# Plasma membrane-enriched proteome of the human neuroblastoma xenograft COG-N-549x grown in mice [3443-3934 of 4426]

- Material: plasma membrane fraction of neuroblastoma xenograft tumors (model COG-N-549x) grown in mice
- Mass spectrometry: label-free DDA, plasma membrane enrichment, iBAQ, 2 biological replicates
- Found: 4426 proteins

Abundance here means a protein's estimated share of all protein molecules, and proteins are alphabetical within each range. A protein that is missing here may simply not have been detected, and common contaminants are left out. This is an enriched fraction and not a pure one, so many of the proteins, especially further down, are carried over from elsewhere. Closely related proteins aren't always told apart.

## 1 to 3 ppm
- AAMP [Q13685] | usual location: cell membrane and cytoplasm
- ABCA2 [Q9BZC7] | usual location: endosome membrane and lysosome
- ABCB10 [Q9NRK6] | usual location: mitochondrion
- ABCD1 [P33897] | usual location: peroxisome and mitochondrion
- ABCF2 [Q9UG63]
- ABCG2 [Q9UNQ0] | usual location: cell membrane and apical cell membrane
- ABLIM1 [O14639] | usual location: cytoplasm and cytoskeleton
- ABRAXAS2 [Q15018] | usual location: cytoplasm and nucleus
- ACSL6 [Q9UKU0] | usual location: mitochondrion and peroxisome
- ADAM15 [Q13444] | usual location: endomembrane system and cell junction
- ADCY7 [P51828] | usual location: membrane
- AGAP1 [Q9UPQ3] | usual location: cytoplasm
- AHCYL2 [Q96HN2] | usual location: cytoplasm and microsome
- AKT1S1 [Q96B36] | usual location: cytoplasm and cytosol
- AKT2 [P31751] | usual location: cytoplasm and nucleus
- ALS2 [Q96Q42]
- ANKRD13A [Q8IZ07] | usual location: cell membrane and late endosome
- ANKRD28 [O15084] | usual location: nucleus and nucleoplasm
- ANO10 [Q9NW15] | usual location: cell membrane
- ANO8 [Q9HCE9] | usual location: cell membrane
- ANXA3 [P12429]
- AP3B1 [O00203] | usual location: cytoplasmic vesicle and clathrin-coated vesicle membrane
- APOOL [Q6UXV4] | usual location: mitochondrion
- APPL2 [Q8NEU8] | usual location: early endosome membrane and nucleus
- ARB2A [Q8WUF8] | usual location: nucleus and cytoplasm
- ARHGEF1 [Q92888] | usual location: cytoplasm and membrane
- ARMCX1 [Q9P291] | usual location: mitochondrion
- ARMCX2 [Q7L311] | usual location: mitochondrion
- ARV1 [Q9H2C2] | usual location: endoplasmic reticulum
- ASAP1 [Q9ULH1] | usual location: cytoplasm and membrane
- ASCC3 [Q8N3C0] | usual location: nucleus and cytoplasm
- ASF1B [Q9NVP2] | usual location: nucleus and cytoplasm
- ASXL3 [Q9C0F0] | usual location: nucleus
- ATG7 [O95352] | usual location: cytoplasm and preautophagosomal structure
- ATP8A2 [Q9NTI2] | usual location: membrane and Golgi
- B4GALT3 [O60512] | usual location: Golgi
- BABAM2 [Q9NXR7] | usual location: cytoplasm and nucleus
- BCLAF1 [Q9NYF8] | usual location: cytoplasm and nucleus
- BDH1 [Q02338] | usual location: mitochondrion
- BIRC6 [Q9NR09] | usual location: Golgi and endosome
- BLTP2 [Q14667] | usual location: cell membrane and endoplasmic reticulum
- BLTP3A [Q6BDS2] | usual location: late endosome
- BORCS6 [Q96GS4] | usual location: lysosome
- BRSK2 [Q8IWQ3] | usual location: cytoplasm and cytoskeleton
- BTN3A3/BTN3A2 [O00478] | usual location: cell membrane
- C1orf43 [Q9BWL3] | usual location: membrane and Golgi
- C2CD2L [O14523] | usual location: endoplasmic reticulum and cell membrane
- C5orf22 [Q49AR2]
- C6orf89 [Q6UWU4] | usual location: Golgi and midbody
- C8B [P07358] | usual location: secreted and target cell membrane
- CABLES1 [Q8TDN4] | usual location: nucleus and cytoplasm
- CAP2 [P40123] | usual location: cell membrane
- CAPN7 [Q9Y6W3] | usual location: nucleus
- CASQ2 [O14958] | usual location: sarcoplasmic reticulum lumen
- CBL [P22681] | usual location: cytoplasm and cell membrane
- CBX8 [Q9HC52] | usual location: nucleus
- CCDC22 [O60826] | usual location: endosome and cytoplasm
- CCND1 [P24385] | usual location: nucleus and cytoplasm
- CDC27 [P30260] | usual location: nucleus and cytoplasm
- CDC42BPB [Q9Y5S2] | usual location: cytoplasm and cell membrane
- CDC5L [Q99459] | usual location: nucleus and cytoplasm
- CDH10 [Q9Y6N8] | usual location: cell membrane
- CDK17 [Q00537]
- CDK4 [P11802] | usual location: cytoplasm and nucleus
- CDKAL1 [Q5VV42] | usual location: endoplasmic reticulum
- CEMIP2 [Q9UHN6] | usual location: cell membrane
- CEP290 [O15078] | usual location: cytoplasm and cytoskeleton
- CEP41 [Q9BYV8] | usual location: cytoplasm and cytoskeleton
- CEP97 [Q8IW35] | usual location: cytoplasm and cytoskeleton
- CFDP1 [Q9UEE9] | usual location: chromosome and centromere
- CHRNB4 [P30926] | usual location: synaptic cell membrane and cell membrane
- CHST1 [O43916] | usual location: Golgi
- CLDN10 [P78369] | usual location: cell junction and tight junction
- CLIP3 [Q96DZ5] | usual location: cell membrane and cytoplasm
- CLN3 [Q13286] | usual location: lysosome and late endosome
- CMSS1 [Q9BQ75]
- CNNM2 [Q9H8M5] | usual location: cell membrane
- CNOT10 [Q9H9A5] | usual location: cytoplasm and nucleus
- CNST [Q6PJW8] | usual location: cell membrane and Golgi
- CNTNAP4 [Q9C0A0] | usual location: presynaptic cell membrane
- COG5 [Q9UP83] | usual location: cytoplasm and cytosol
- COG8 [Q96MW5] | usual location: Golgi
- COIL [P38432] | usual location: nucleus and cajal body
- COL18A1 [P39060] | usual location: secreted and extracellular space
- COL6A2 [P12110] | usual location: secreted and extracellular space
- COL6A3 [P12111] | usual location: secreted and extracellular space
- CORO2A [Q92828]
- CPN1 [P15169] | usual location: secreted and extracellular space
- CPSF3 [Q9UKF6] | usual location: nucleus
- CRLF3 [Q8IUI8] | usual location: cytoplasm
- CSTF1 [Q05048] | usual location: nucleus
- CSTF2 [P33240] | usual location: nucleus
- CUX1 [Q13948] | usual location: Golgi
- CYP2U1 [Q7Z449] | usual location: endoplasmic reticulum and microsome membrane
- DAGLA [Q9Y4D2] | usual location: cell membrane and postsynaptic density membrane
- DAP3 [P51398] | usual location: mitochondrion
- DCP1A [Q9NPI6] | usual location: cytoplasm and p-body
- DDX20 [Q9UHI6] | usual location: cytoplasm and nucleus
- DDX42 [Q86XP3] | usual location: cytoplasm and nucleus
- DECR1 [Q16698] | usual location: mitochondrion
- DENND6A [Q8IWF6] | usual location: recycling endosome and cytoplasm
- DGAT1 [O75907] | usual location: endoplasmic reticulum
- DHX36 [Q9H2U1] | usual location: nucleus and cytoplasm
- DIP2B [Q9P265] | usual location: cell projection and dendrite
- DIS3L2 [Q8IYB7] | usual location: cytoplasm and p-body
- DLG3 [Q92796]
- DMD [P11532] | usual location: cell membrane and sarcolemma
- DNAJC1 [Q96KC8] | usual location: endoplasmic reticulum and nucleus
- DNAJC12 [Q9UKB3] | usual location: cytoplasm
- DNAJC2 [Q99543] | usual location: nucleus and cytoplasm
- DNAJC25 [Q9H1X3] | usual location: membrane
- DOLK [Q9UPQ8] | usual location: endoplasmic reticulum
- DPF2 [Q92785] | usual location: nucleus and cytoplasm
- DRG1 [Q9Y295] | usual location: nucleus and cytoplasm
- DRG2 [P55039] | usual location: nucleus and cytoplasm
- DSG2 [Q14126] | usual location: cell membrane and cell junction
- DST [Q03001] | usual location: cytoplasm and cytoskeleton
- DTNBP1 [Q96EV8] | usual location: cytoplasm and cytoplasmic vesicle membrane
- DVL3 [Q92997] | usual location: cytoplasm
- DZIP3 [Q86Y13] | usual location: cytoplasm
- EBNA1BP2 [Q99848] | usual location: nucleus and nucleolus
- ECHS1 [P30084] | usual location: mitochondrion
- ECI2 [O75521] | usual location: mitochondrion and peroxisome
- ECSIT [Q9BQ95] | usual location: cytoplasm and nucleus
- EGLN1 [Q9GZT9] | usual location: cytoplasm and nucleus
- EML5 [Q05BV3] | usual location: cytoplasm and cytoskeleton
- EPHA5 [P54756] | usual location: cell membrane and cell projection
- EPN2 [O95208] | usual location: cytoplasm and cytoplasmic vesicle
- ERBIN [Q96RT1] | usual location: cell junction and hemidesmosome
- ERCC1 [P07992] | usual location: nucleus and cytoplasm
- ETFDH [Q16134] | usual location: mitochondrion
- EXD2 [Q9NVH0] | usual location: mitochondrion and nucleus
- EXOC6B [Q9Y2D4]
- F10 [P00742] | usual location: secreted
- FAM136A [Q96C01]
- FAM219A [Q8IW50]
- FAM234B [A2RU67] | usual location: membrane and Golgi
- FAM91A1 [Q658Y4] | usual location: Golgi and cytoplasmic vesicle
- FAM98A [Q8NCA5]
- FANCI [Q9NVI1] | usual location: nucleus and cytoplasm
- FBXO17 [Q96EF6]
- FBXW8 [Q8N3Y1] | usual location: cytoplasm and perinuclear region
- FGFR1OP2 [Q9NVK5] | usual location: cytoplasm
- FIBP [O43427] | usual location: nucleus and endomembrane system
- FLII [Q13045] | usual location: nucleus and cytoplasm
- FLNC [Q14315] | usual location: cytoplasm and membrane
- FMR1 [Q06787] | usual location: cytoplasm and cytoplasmic ribonucleoprotein granule
- FN3K [Q9H479]
- FOXRED1 [Q96CU9] | usual location: mitochondrion
- FOXRED2 [Q8IWF2] | usual location: endoplasmic reticulum
- FRS2 [Q8WU20] | usual location: endomembrane system
- FSD1L [Q9BXM9]
- FXR2 [P51116] | usual location: cytoplasm and cytoplasmic ribonucleoprotein granule
- FZD3 [Q9NPG1] | usual location: membrane and cell membrane
- GCC2 [Q8IWJ2] | usual location: cytoplasm and Golgi
- GEMIN5 [Q8TEQ6] | usual location: nucleus and nucleoplasm
- GIPC1 [O14908] | usual location: cytoplasm and membrane
- GJA1 [P17302] | usual location: cell membrane and cell junction
- GLB1 [P16278] | usual location: lysosome and cytoplasm
- GMDS [O60547]
- GMIP [Q9P107]
- GMPPA [Q96IJ6] | usual location: cytoplasm
- GNL3 [Q9BVP2] | usual location: nucleus and nucleolus
- GOLM1 [Q8NBJ4] | usual location: Golgi
- GPI [P06744] | usual location: cytoplasm and secreted
- GPRASP2 [Q96D09]
- GRAMD1A [Q96CP6] | usual location: endoplasmic reticulum and cell membrane
- GRAMD4 [Q6IC98] | usual location: mitochondrion and endoplasmic reticulum
- GUCY1B1 [Q02153] | usual location: cytoplasm
- GXYLT1 [Q4G148] | usual location: membrane
- HARS2 [P49590] | usual location: mitochondrion
- HBS1L [Q9Y450] | usual location: cytoplasm
- HEATR3 [Q7Z4Q2]
- HEATR5B [Q9P2D3] | usual location: cytoplasm and perinuclear region
- HECTD3 [Q5T447] | usual location: cytoplasm and perinuclear region
- HEXA [P06865] | usual location: lysosome
- HEXB [P07686] | usual location: lysosome and cytoplasmic vesicle
- HGSNAT [Q68CP4] | usual location: lysosome
- HHATL [Q9HCP6] | usual location: endoplasmic reticulum
- HMG20A [Q9NP66] | usual location: nucleus
- HNRNPH2 [P55795] | usual location: nucleus and nucleoplasm
- HPF1 [Q9NWY4] | usual location: chromosome and nucleus
- HS6ST1 [O60243] | usual location: membrane
- HS6ST2 [Q96MM7] | usual location: membrane
- HTATSF1 [O43719] | usual location: nucleus and chromosome
- HTT [P42858] | usual location: cytoplasm and nucleus
- IARS2 [Q9NSE4] | usual location: mitochondrion
- IDE [P14735] | usual location: cytoplasm and cytosol
- IFI16 [Q16666] | usual location: nucleus and cytoplasm
- IGBP1 [P78318] | usual location: cytoplasm
- IGSF9 [Q9P2J2] | usual location: cell membrane and synapse
- INF2 [Q27J81] | usual location: cytoplasm and perinuclear region
- INTS1 [Q8N201] | usual location: nucleus
- IPO11 [Q9UI26] | usual location: cytoplasm and nucleus
- IRF2BP1 [Q8IU81] | usual location: nucleus
- IRF2BP2 [Q7Z5L9] | usual location: cytoplasm and nucleus
- IRF2BPL [Q9H1B7] | usual location: nucleus
- IRS2 [Q9Y4H2] | usual location: cytoplasm and cytosol
- ITGB1BP1 [O14713] | usual location: nucleus and cytoplasm
- JAK1 [P23458] | usual location: endomembrane system
- JAM2 [P57087] | usual location: cell membrane and cell junction
- KATNB1 [Q9BVA0] | usual location: cytoplasm and cytoskeleton
- KCNK9 [Q9NPC2] | usual location: cell membrane and mitochondrion
- KCNQ5 [Q9NR82] | usual location: cell membrane
- KEAP1 [Q14145] | usual location: cytoplasm and nucleus
- KIF3A [Q9Y496] | usual location: cytoplasm and cytoskeleton
- KIFC1 [Q9BW19] | usual location: nucleus and cytoplasm
- KLHDC8B [Q8IXV7] | usual location: cytoplasm and midbody
- KMT2A [Q03164] | usual location: nucleus
- KNTC1 [P50748] | usual location: cytoplasm and nucleus
- KPNA1 [P52294] | usual location: cytoplasm and nucleus
- LMBR1 [Q8WVP7] | usual location: membrane
- LPIN1 [Q14693] | usual location: cytoplasm and cytosol
- LRBA [P50851] | usual location: cell membrane and endoplasmic reticulum
- LRCH2 [Q5VUJ6]
- LRFN3 [Q9BTN0] | usual location: cell membrane and cell projection
- LRRC8B [Q6P9F7] | usual location: cell membrane and endoplasmic reticulum
- LRRTM4 [Q86VH4] | usual location: cell membrane and postsynaptic cell membrane
- LSG1 [Q9H089] | usual location: cytoplasm and endoplasmic reticulum
- LTN1 [O94822] | usual location: cytoplasm and cytosol
- LUC7L [Q9NQ29]
- MACROD1 [Q9BQ69] | usual location: nucleus
- MAGEA9 [P43362]
- MALT1 [Q9UDY8] | usual location: cytoplasm and perinuclear region
- MAP1A [P78559] | usual location: cytoplasm and cytoskeleton
- MAP2K7 [O14733] | usual location: nucleus and cytoplasm
- MAPK9 [P45984] | usual location: cytoplasm and nucleus
- MAT2B [Q9NZL9]
- METTL3 [Q86U44] | usual location: nucleus and cytoplasm
- MICU1 [Q9BPX6] | usual location: mitochondrion
- MIOS [Q9NXC5] | usual location: lysosome
- MLH1 [P40692] | usual location: nucleus and chromosome
- MMP2 [P08253] | usual location: secreted and extracellular space
- MORF4L1 [Q9UBU8] | usual location: nucleus
- MPP3 [Q13368] | usual location: cell membrane and apical cell membrane
- MRE11 [P49959] | usual location: nucleus and chromosome
- MRPL1 [Q9BYD6] | usual location: mitochondrion
- MRPL28 [Q13084] | usual location: mitochondrion
- MRPL37 [Q9BZE1] | usual location: mitochondrion
- MRPL39 [Q9NYK5] | usual location: mitochondrion
- MRPL53 [Q96EL3] | usual location: mitochondrion
- MRPS35 [P82673] | usual location: mitochondrion
- MSH6 [P52701] | usual location: nucleus and chromosome
- MTMR6 [Q9Y217] | usual location: cytoplasm and endoplasmic reticulum
- MTREX [P42285] | usual location: nucleus and nucleoplasm
- MTX3 [Q5HYI7] | usual location: mitochondrion
- MYH1 [P12882] | usual location: cytoplasm and myofibril
- MYLK [Q15746] | usual location: cytoplasm and cell projection
- MYO18A [Q92614] | usual location: Golgi and cytoplasm
- MZT2B/MZT2A [Q6NZ67] | usual location: cytoplasm and cytoskeleton
- NAA50 [Q9GZZ1] | usual location: cytoplasm and nucleus
- NAALAD2 [Q9Y3Q0] | usual location: cell membrane
- NCR3LG1 [Q68D85] | usual location: cell membrane
- NDC1 [Q9BTX1] | usual location: nucleus and nuclear pore complex
- NDE1 [Q9NXR1] | usual location: cytoplasm and cytoskeleton
- NDFIP1 [Q9BT67] | usual location: endosome membrane and Golgi
- NEK3 [P51956] | usual location: cytoplasm and cell projection
- NELFE [P18615] | usual location: nucleus and chromosome
- NFXL1 [Q6ZNB6] | usual location: membrane
- NIFK [Q9BYG3] | usual location: nucleus and nucleolus
- NIT1 [Q86X76] | usual location: mitochondrion and cytoplasm
- NOC3L [Q8WTT2] | usual location: nucleus and nucleolus
- NOS1 [P29475] | usual location: cell membrane and sarcolemma
- NOS1AP [O75052] | usual location: cell projection and filopodium
- NOS3 [P29474] | usual location: cell membrane and membrane
- NPTXR [O95502] | usual location: membrane
- NRCAM [Q92823] | usual location: cell membrane and cell projection
- NT5C3A [Q9H0P0] | usual location: cytoplasm and endoplasmic reticulum
- NTNG2 [Q96CW9] | usual location: cell membrane
- NUDT9 [Q9BW91] | usual location: mitochondrion
- NUP188 [Q5SRE5] | usual location: nucleus and nuclear pore complex
- NUS1 [Q96E22] | usual location: endoplasmic reticulum
- NYAP2 [Q9P242]
- OSBPL9 [Q96SU4] | usual location: late endosome membrane and Golgi
- OXCT1 [P55809] | usual location: mitochondrion
- P2RX7 [Q99572] | usual location: cell membrane
- P4HA2 [O15460] | usual location: endoplasmic reticulum
- PACSIN3 [Q9UKS6] | usual location: cytoplasm and cell membrane
- PAK1IP1 [Q9NWT1] | usual location: nucleus and nucleolus
- PCDHB12 [Q9Y5F1] | usual location: cell membrane
- PCLO [Q9Y6V0] | usual location: presynaptic active zone
- PDCD4 [Q53EL6] | usual location: nucleus and cytoplasm
- PDHX [O00330] | usual location: mitochondrion
- PDS5A [Q29RF7] | usual location: nucleus
- PDS5B [Q9NTI5] | usual location: nucleus
- PDXK [O00764] | usual location: cytoplasm and cytosol
- PEX19 [P40855] | usual location: cytoplasm and peroxisome
- PGM3 [O95394]
- PGS1 [Q32NB8] | usual location: mitochondrion
- PIK3C3 [Q8NEB9] | usual location: midbody and late endosome
- PIK3R1 [P27986]
- PIPSL [A2A3N6] | usual location: cytoplasm
- PKN1 [Q16512] | usual location: cytoplasm and nucleus
- PLBD2 [Q8NHP8] | usual location: lysosome
- PLEKHO2 [Q8TD55]
- PLOD1 [Q02809] | usual location: rough endoplasmic reticulum membrane
- PLOD2 [O00469] | usual location: rough endoplasmic reticulum membrane
- PLXNA4 [Q9HCM2] | usual location: cell membrane
- PLXNB1 [O43157] | usual location: cell membrane and secreted
- PLXNC1 [O60486] | usual location: membrane
- PM20D2 [Q8IYS1]
- PMM2 [O15305] | usual location: cytoplasm
- PNMA2 [Q9UL42] | usual location: nucleus and nucleolus
- PNPLA2 [Q96AD5] | usual location: lipid droplet and cell membrane
- POLR2D [O15514] | usual location: nucleus
- POLR3C [Q9BUI4] | usual location: nucleus
- POLR3H [Q9Y535] | usual location: nucleus
- PON2 [Q15165] | usual location: membrane
- POU2F2 [P09086] | usual location: cytoplasm and nucleus
- PPFIA1 [Q13136] | usual location: cytoplasm and cell cortex
- PPFIA3 [O75145] | usual location: cytoplasm and cytoplasmic vesicle
- PPIP5K2 [O43314] | usual location: cytoplasm and cytosol
- PPM1E [Q8WY54] | usual location: nucleus and cytoplasm
- PPP1R12A [O14974] | usual location: cytoplasm and cytoskeleton
- PPP1R21 [Q6ZMI0] | usual location: early endosome
- PPP3CB [P16298] | usual location: cytoplasm
- PPP4R1 [Q8TF05]
- PRCC [Q92733] | usual location: nucleus
- PRKAA2 [P54646] | usual location: cytoplasm and nucleus
- PRKCE [Q02156] | usual location: cytoplasm and cytoskeleton
- PRPF4 [O43172] | usual location: nucleus
- PRPF40A [O75400] | usual location: nucleus
- PRPF6 [O94906] | usual location: nucleus and nucleoplasm
- PRPH [P41219] | usual location: cytoplasm and cytoskeleton
- PRR11 [Q96HE9] | usual location: cytoplasm and nucleus
- PTP4A3 [O75365] | usual location: cell membrane and early endosome
- PTPN12 [Q05209] | usual location: cytoplasm and cell junction
- PTPRC [P08575] | usual location: cell membrane and membrane raft
- PTPRJ [Q12913] | usual location: cell membrane and cell projection
- PTPRR [Q15256] | usual location: secreted and cell membrane
- PTPRU [Q92729] | usual location: cell junction and cell membrane
- PTRHD1 [Q6GMV3]
- PUM3 [Q15397] | usual location: nucleus and nucleolus
- QTRT1 [Q9BXR0] | usual location: cytoplasm and mitochondrion
- R3HCC1 [Q9Y3T6]
- RAB32 [Q13637] | usual location: mitochondrion and cytoplasmic vesicle
- RAB36 [O95755] | usual location: Golgi
- RAD50 [Q92878] | usual location: nucleus and chromosome
- RAF1 [P04049] | usual location: cytoplasm and cell membrane
- RAI14 [Q9P0K7] | usual location: cytoplasm and cytoskeleton
- RASA1 [P20936] | usual location: cytoplasm
- RASAL2 [Q9UJF2]
- RBM12 [Q9NTZ6] | usual location: nucleus
- RCN3 [Q96D15] | usual location: endoplasmic reticulum
- RCOR1 [Q9UKL0] | usual location: nucleus
- REM2 [Q8IYK8] | usual location: cell membrane
- RFT1 [Q96AA3] | usual location: endoplasmic reticulum
- RGS12 [O14924] | usual location: nucleus and cytoplasm
- RHBDD1 [Q8TEB9] | usual location: endoplasmic reticulum and mitochondrion
- RIMBP2 [O15034] | usual location: cell membrane and synapse
- RINT1 [Q6NUQ1] | usual location: cytoplasm and endoplasmic reticulum
- RIOK1 [Q9BRS2] | usual location: cytoplasm and cytosol
- RMDN1 [Q96DB5] | usual location: cytoplasm and cytoskeleton
- RNF123 [Q5XPI4] | usual location: cytoplasm
- RNF20 [Q5VTR2] | usual location: nucleus
- RNF214 [Q8ND24]
- ROCK1 [Q13464] | usual location: cytoplasm and cytoskeleton
- ROR2 [Q01974] | usual location: cell membrane
- RPAP1 [Q9BWH6] | usual location: nucleus
- RPH3A [Q9Y2J0] | usual location: cytoplasmic vesicle and secretory vesicle
- RPL7L1 [Q6DKI1]
- RRP12 [Q5JTH9] | usual location: nucleus and nucleolus
- RRS1 [Q15050] | usual location: nucleus and nucleolus
- RTF2 [Q9BY42] | usual location: chromosome
- RTN4RL2 [Q86UN3] | usual location: cell membrane and membrane raft
- RUFY1 [Q96T51] | usual location: early endosome membrane
- SAMD4B [Q5PRF9] | usual location: cytoplasm and nucleus
- SCAF4 [O95104] | usual location: nucleus
- SCAF8 [Q9UPN6] | usual location: nucleus
- SCFD2 [Q8WU76]
- SCN7A [Q01118] | usual location: cell membrane
- SCO2 [O43819] | usual location: mitochondrion
- SEC24A [O95486] | usual location: cytoplasmic vesicle and copii-coated vesicle membrane
- SEMA4D [Q92854] | usual location: cell membrane
- SH3BP5L [Q7L8J4]
- SKIC3 [Q6PGP7] | usual location: cytoplasm and nucleus
- SLC12A6 [Q9UHW9] | usual location: cell membrane and basolateral cell membrane
- SLC25A15 [Q9Y619] | usual location: mitochondrion
- SLC25A46 [Q96AG3] | usual location: mitochondrion
- SLC27A1 [Q6PCB7] | usual location: cell membrane and endomembrane system
- SLC27A3 [Q5K4L6] | usual location: mitochondrion
- SLC27A4 [Q6P1M0] | usual location: endoplasmic reticulum
- SLC2A8 [Q9NY64] | usual location: cell membrane and cytoplasmic vesicle membrane
- SLC39A1 [Q9NY26] | usual location: cell membrane and endoplasmic reticulum
- SLC43A2 [Q8N370] | usual location: cell membrane and basolateral cell membrane
- SLC44A2 [Q8IWA5] | usual location: cell membrane and mitochondrion
- SLC4A2 [P04920] | usual location: apical cell membrane and basolateral cell membrane
- SLC5A3 [P53794] | usual location: apical cell membrane and basolateral cell membrane
- SLC9A1 [P19634] | usual location: cell membrane and basolateral cell membrane
- SLC9B2 [Q86UD5] | usual location: cell membrane and mitochondrion
- SLCO4A1 [Q96BD0] | usual location: cell membrane
- SLIT3 [O75094] | usual location: secreted
- SLK [Q9H2G2] | usual location: cytoplasm
- SLMAP [Q14BN4] | usual location: cell membrane and sarcolemma
- SMAD2 [Q15796] | usual location: cytoplasm and nucleus
- SMARCAD1 [Q9H4L7] | usual location: nucleus and chromosome
- SMARCD2 [Q92925] | usual location: nucleus
- SMPD1 [P17405] | usual location: lysosome and lipid droplet
- SMPD4 [Q9NXE4] | usual location: endoplasmic reticulum and Golgi
- SMU1 [Q2TAY7] | usual location: cytoplasm and nucleus
- SMYD3 [Q9H7B4] | usual location: cytoplasm and nucleus
- SNTB2 [Q13425] | usual location: membrane and cytoplasmic vesicle
- SNX13 [Q9Y5W8] | usual location: early endosome membrane
- SNX9 [Q9Y5X1] | usual location: cytoplasmic vesicle membrane and cell membrane
- SORBS2 [O94875] | usual location: cytoplasm and perinuclear region
- ST3GAL6 [Q9Y274] | usual location: Golgi
- STAT5B/STAT5A [P51692] | usual location: cytoplasm and nucleus
- STIM1 [Q13586] | usual location: cell membrane and endoplasmic reticulum
- STK16 [O75716] | usual location: cytoplasm and perinuclear region
- STK38 [Q15208] | usual location: nucleus and cytoplasm
- STK4 [Q13043] | usual location: cytoplasm and nucleus
- STXBP2 [Q15833]
- STXBP5 [Q5T5C0] | usual location: cytoplasm and cell membrane
- STXBP5L [Q9Y2K9] | usual location: cytoplasm and cell membrane
- SUGP2 [Q8IX01] | usual location: nucleus
- SUPT5H [O00267] | usual location: nucleus
- SUPT6H [Q7KZ85] | usual location: nucleus
- SVOP [Q8N4V2] | usual location: cytoplasmic vesicle and secretory vesicle
- SYNPO2 [Q9UMS6] | usual location: nucleus and cytoplasm
- TAMM41 [Q96BW9] | usual location: mitochondrion
- TBC1D9B [Q66K14] | usual location: membrane
- TBCEL [Q5QJ74] | usual location: cytoplasm and cytoskeleton
- TBL1XR1 [Q9BZK7] | usual location: nucleus
- TBRG4 [Q969Z0] | usual location: mitochondrion
- TCAF1 [Q9Y4C2] | usual location: cell membrane
- TCOF1 [Q13428] | usual location: nucleus and nucleolus
- TFAP2A/TFAP2E/TFAP2B [P05549] | usual location: nucleus
- TGFBRAP1 [Q8WUH2] | usual location: cytoplasm and early endosome
- THOC3 [Q96J01] | usual location: nucleus
- THOC5 [Q13769] | usual location: nucleus and cytoplasm
- THOP1 [P52888] | usual location: cytoplasm
- THRAP3 [Q9Y2W1] | usual location: nucleus and nucleoplasm
- TK1 [P04183] | usual location: cytoplasm
- TMEM201 [Q5SNT2] | usual location: nucleus and cytoplasm
- TMEM209 [Q96SK2] | usual location: membrane and nucleus
- TMEM248 [Q9NWD8] | usual location: membrane
- TMEM68 [Q96MH6] | usual location: endoplasmic reticulum
- TMEM70 [Q9BUB7] | usual location: mitochondrion
- TMEM98 [Q9Y2Y6] | usual location: cell membrane and secreted
- TNFRSF10C [O14798] | usual location: cell membrane
- TOR1B [O14657] | usual location: endoplasmic reticulum and nucleus
- TRAPPC1 [Q9Y5R8] | usual location: Golgi and endoplasmic reticulum
- TRAPPC11 [Q7Z392] | usual location: Golgi
- TRAPPC8 [Q9Y2L5] | usual location: Golgi
- TRAPPC9 [Q96Q05] | usual location: Golgi and endoplasmic reticulum
- TRIM13 [O60858] | usual location: endoplasmic reticulum
- TRIM2 [Q9C040] | usual location: cytoplasm
- TRIM24 [O15164] | usual location: nucleus and cytoplasm
- TRIP12 [Q14669] | usual location: nucleus and nucleoplasm
- TSFM [P43897] | usual location: mitochondrion
- TSPYL5 [Q86VY4]
- TTC28 [Q96AY4] | usual location: cytoplasm and cytoskeleton
- TTC39C [Q8N584]
- TTC7B [Q86TV6] | usual location: cytoplasm and cytosol
- TTI1 [O43156] | usual location: cytoplasm
- TUBB1 [Q9H4B7] | usual location: cytoplasm and cytoskeleton
- TUBGCP2 [Q9BSJ2] | usual location: cytoplasm and cytoskeleton
- TYMS [P04818] | usual location: nucleus and cytoplasm
- TYW1 [Q9NV66]
- U2SURP [O15042] | usual location: nucleus
- UBAC1 [Q9BSL1] | usual location: cytoplasm
- UBE2J1 [Q9Y385] | usual location: endoplasmic reticulum
- UBE4A [Q14139] | usual location: cytoplasm
- UBR1 [Q8IWV7] | usual location: cytoplasm and cytosol
- UBXN8 [O00124] | usual location: endoplasmic reticulum
- UNC13B [O14795] | usual location: cytoplasm and membrane
- URI1 [O94763] | usual location: nucleus and cytoplasm
- USP10 [Q14694] | usual location: cytoplasm and nucleus
- USP39 [Q53GS9] | usual location: nucleus
- USP47 [Q96K76] | usual location: cytoplasm
- USP8 [P40818] | usual location: cytoplasm and nucleus
- VASP [P50552] | usual location: cytoplasm and cytoskeleton
- VEZT [Q9HBM0] | usual location: cell membrane and cell projection
- VIRMA [Q69YN4] | usual location: nucleus and nucleoplasm
- VPS13A [Q96RL7] | usual location: mitochondrion and endoplasmic reticulum
- VPS39 [Q96JC1] | usual location: cytoplasm and lysosome
- VPS51 [Q9UID3] | usual location: Golgi and recycling endosome
- VPS52 [Q8N1B4] | usual location: Golgi and endosome membrane
- VPS8 [Q8N3P4] | usual location: early endosome
- WASL [O00401] | usual location: cytoplasm and cytoskeleton
- WBP11 [Q9Y2W2] | usual location: nucleus and cytoplasm
- WDR6 [Q9NNW5] | usual location: cytoplasm
- XKR5 [Q6UX68] | usual location: cell membrane
- YRDC [Q86U90] | usual location: cytoplasm and mitochondrion
- ZCCHC8 [Q6NZY4] | usual location: nucleus and nucleoplasm
- ZDHHC17 [Q8IUH5] | usual location: Golgi and cytoplasmic vesicle membrane
- ZMIZ1 [Q9ULJ6] | usual location: nucleus and nucleoplasm
- ZNF462 [Q96JM2] | usual location: nucleus
- ZNF512 [Q96ME7] | usual location: nucleus
- ZNF787 [Q6DD87] | usual location: nucleus
- ZNG1A/ZNG1B/ZNG1E/… [Q9BRT8] | usual location: nucleus
- ZWILCH [Q9H900] | usual location: chromosome and centromere